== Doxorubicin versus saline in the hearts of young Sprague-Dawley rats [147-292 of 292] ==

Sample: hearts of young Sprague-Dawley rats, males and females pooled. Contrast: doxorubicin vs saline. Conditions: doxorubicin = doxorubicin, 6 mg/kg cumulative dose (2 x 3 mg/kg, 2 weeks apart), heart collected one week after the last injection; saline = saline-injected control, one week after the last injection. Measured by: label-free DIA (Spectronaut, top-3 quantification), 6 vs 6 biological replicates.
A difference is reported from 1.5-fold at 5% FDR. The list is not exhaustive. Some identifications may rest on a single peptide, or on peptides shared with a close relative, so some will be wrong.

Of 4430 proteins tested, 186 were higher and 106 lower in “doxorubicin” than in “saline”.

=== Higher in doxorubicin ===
Slc25a10	1.9-fold, 6/6 agree
Col1a2	1.9-fold, 6/6 agree
Pon1	1.9-fold, 6/6 agree
Atxn2l	1.9-fold, 6/6 agree
Ttc39b	1.8-fold, 6/6 agree
Loxl2	1.8-fold, 6/6 agree
Gpx7	1.8-fold, 6/6 agree
Gulo	1.8-fold, 6/6 agree
Gpld1	1.8-fold, 6/6 agree
Ankrd17	1.8-fold, 6/6 agree
Ahsg	1.8-fold, 6/6 agree
Mrps35	1.8-fold, 6/6 agree
Grb14	1.8-fold, 6/6 agree
Cfh	1.8-fold, 6/6 agree
Tarbp2	1.8-fold, 6/6 agree
Rab3a	1.8-fold, 6/6 agree
Btf3	1.8-fold, 6/6 agree
Coro7	1.8-fold, 6/6 agree
Rpl27	1.7-fold, 6/6 agree
Samhd1	1.7-fold, 6/6 agree
Parp4	1.7-fold, 4/4 agree
Ubap2	1.7-fold, 6/6 agree
Yaf2	1.7-fold, 6/6 agree
Msto1	1.7-fold, 6/6 agree
Rmnd5a	1.7-fold, 6/6 agree
Cfhr1	1.7-fold, 6/6 agree
LOC259245	1.7-fold, 6/6 agree
Serpina3l	1.7-fold, 6/6 agree
Tsc22d4	1.7-fold, 6/6 agree
Rbpms2	1.7-fold, 4/4 agree
Fn1	1.7-fold, 6/6 agree
Dhfr	1.7-fold, 5/5 agree
Tmem258b	1.7-fold, 6/6 agree
Echdc1	1.7-fold, 4/4 agree
Ubr3	1.7-fold, 6/6 agree
Mob1b	1.7-fold, 6/6 agree
P4hb	1.6-fold, 6/6 agree
LOC100912012	1.6-fold, 6/6 agree
Srp54	1.6-fold, 6/6 agree
Sparc	1.6-fold, 6/6 agree
Col1a2	1.6-fold, 6/6 agree
Dnajc10	1.6-fold, 6/6 agree
Rrbp1	1.6-fold, 6/6 agree
Exoc3l1	1.6-fold, 5/6 agree
Ube2o	1.6-fold, 6/6 agree
Selenof	1.6-fold, 6/6 agree
Dnaja1	1.6-fold, 6/6 agree
Apoc2	1.6-fold, 6/6 agree
Ppic	1.6-fold, 6/6 agree
Ccdc124	1.6-fold, 5/6 agree
Calr	1.6-fold, 6/6 agree
Hint3	1.6-fold, 6/6 agree
Selenom	1.6-fold, 6/6 agree
Ppp6r2	1.6-fold, 6/6 agree
Hspa4l	1.6-fold, 6/6 agree
Nek9	1.6-fold, 6/6 agree
Serpinf1	1.6-fold, 6/6 agree
Uap1l1	1.6-fold, 6/6 agree
Rpl32	1.6-fold, 6/6 agree
Atrn	1.6-fold, 6/6 agree
Afm	1.6-fold, 6/6 agree
Pet100	1.6-fold, 6/6 agree
Klhl31	1.6-fold, 6/6 agree
Rap1gap2	1.6-fold, 6/6 agree
Nosip	1.6-fold, 4/4 agree
Myo18b	1.6-fold, 6/6 agree
Jpt2	1.6-fold, 6/6 agree
Map7d1	1.6-fold, 6/6 agree
Thnsl1	1.6-fold, 6/6 agree
Itih1	1.6-fold, 6/6 agree
Tram1	1.6-fold, 6/6 agree
Cacybp	1.6-fold, 6/6 agree
Dbn1	1.6-fold, 6/6 agree
Usp28	1.6-fold, 6/6 agree
RT1-A2	1.5-fold, 6/6 agree
Eif4a1	1.5-fold, 6/6 agree
C4	1.5-fold, 6/6 agree
Npc2	1.5-fold, 6/6 agree
LOC102547604	1.5-fold, 6/6 agree
Rpl3	1.5-fold, 6/6 agree
Csrp2	1.5-fold, 6/6 agree
Arf4	1.5-fold, 6/6 agree
Pabpc1	1.5-fold, 6/6 agree
Rps4x	1.5-fold, 6/6 agree
Chtopl1	1.5-fold, 6/6 agree
Txlna	1.5-fold, 6/6 agree
Uap1	1.5-fold, 6/6 agree
Fbln1	1.5-fold, 6/6 agree
Ambp	1.5-fold, 6/6 agree
Rpl6	1.5-fold, 6/6 agree
Hpx	1.5-fold, 6/6 agree
Chordc1	1.5-fold, 6/6 agree
Itih2	1.5-fold, 6/6 agree
Mvp	1.5-fold, 6/6 agree
Me1	1.5-fold, 5/6 agree
Pcna	1.5-fold, 6/6 agree
Ric8a	1.5-fold, 6/6 agree
Sar1b	1.5-fold, 6/6 agree
Ssr4	1.5-fold, 6/6 agree
C8g	1.5-fold, 6/6 agree
Rpl31	1.5-fold, 6/6 agree
C8a	1.5-fold, 6/6 agree
Bche	1.5-fold, 6/6 agree
Actr10	1.5-fold, 6/6 agree
Brox	1.5-fold, 6/6 agree
Stt3a	1.5-fold, 6/6 agree
Nudt4	1.5-fold, 6/6 agree
C4bpa	1.5-fold, 6/6 agree
Tf	1.5-fold, 6/6 agree

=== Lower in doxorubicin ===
AABR07065814.2 (Ig-like domain-containing protein)	1.7-fold, 6/6 agree
Ighv7-1	1.6-fold, 6/6 agree
Cnot10 (CCR4-NOT transcription complex subunit 10)	1.6-fold, 6/6 agree
LOC501233	1.6-fold, 6/6 agree
Aldh3a1 (Aldehyde dehydrogenase, dimeric NADP-preferring)	1.6-fold, 6/6 agree
Tcap (Telethonin)	1.6-fold, 6/6 agree
Ndrg1 (Protein NDRG1)	1.6-fold, 6/6 agree
Slc44a2 (Choline transporter-like protein 2)	1.6-fold, 6/6 agree
Cutc (Copper homeostasis protein cutC homolog)	1.6-fold, 6/6 agree
Myzap (Myocardial zonula adherens protein)	1.6-fold, 6/6 agree
Grb2 (Growth factor receptor-bound protein 2)	1.6-fold, 6/6 agree
Itm2b (Integral membrane protein 2B)	1.6-fold, 6/6 agree
Cnn1 (Calponin-1)	1.6-fold, 6/6 agree
Htr1d (5-hydroxytryptamine receptor 1D)	1.6-fold, 6/6 agree
Adhfe1 (Hydroxyacid-oxoacid transhydrogenase, mitochondrial)	1.6-fold, 6/6 agree
Hsd17b4 (Peroxisomal multifunctional enzyme type 2)	1.6-fold, 6/6 agree
Mfap4 (Microfibril associated protein 4)	1.6-fold, 6/6 agree
Fbxo30 (F-box only protein 30)	1.6-fold, 6/6 agree
Acaa1a (3-ketoacyl-CoA thiolase A, peroxisomal)	1.6-fold, 5/5 agree
Ephx2 (Bifunctional epoxide hydrolase 2)	1.6-fold, 6/6 agree
Ank2	1.6-fold, 5/6 agree
Cyp2c12 (Cytochrome P450 2C12, female-specific)	1.6-fold, 6/6 agree
Scrib (Protein scribble homolog)	1.6-fold, 6/6 agree
Npy (Neuropeptide Y)	1.6-fold, 6/6 agree
Ap4s1	1.6-fold, 6/6 agree
Igkvl15 (Immunoglobulin kappa variable like 15)	1.5-fold, 6/6 agree
Trim25 (E3 ubiquitin/ISG15 ligase TRIM25)	1.5-fold, 6/6 agree
Rhob (Rho-related GTP-binding protein RhoB)	1.5-fold, 6/6 agree
Tinagl1 (Tubulointerstitial nephritis antigen-like)	1.5-fold, 6/6 agree
Decr1 (2,4-dienoyl-CoA reductase [(3E)-enoyl-CoA-producing], mitochondrial)	1.5-fold, 6/6 agree
Cenpv (Centromere protein V)	1.5-fold, 6/6 agree
Coq8a (Atypical kinase COQ8A, mitochondrial)	1.5-fold, 6/6 agree
Them7 (Thioesterase superfamily member 7)	1.5-fold, 6/6 agree
M0RC23	1.5-fold, 6/6 agree
Atcay (Caytaxin)	1.5-fold, 6/6 agree
Sspn (Sarcospan)	1.5-fold, 5/6 agree
Mybph	1.5-fold, 5/6 agree